# TG 20:5_20:5_22:6

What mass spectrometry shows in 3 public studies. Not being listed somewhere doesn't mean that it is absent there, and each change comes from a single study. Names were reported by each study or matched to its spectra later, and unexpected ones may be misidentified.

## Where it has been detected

• blood plasma (Mus musculus): 2 studies
• skeletal muscle (Danio rerio): 1 study

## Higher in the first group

• liver of pregnant mice at gestational day 17; LPS (5 h) vs vehicle: 2.2x (n=7)

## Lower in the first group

• blood plasma of male C57BL/6 mice; high-fat diet for 10 weeks vs chow diet, both in adult mice: 18x (n=10)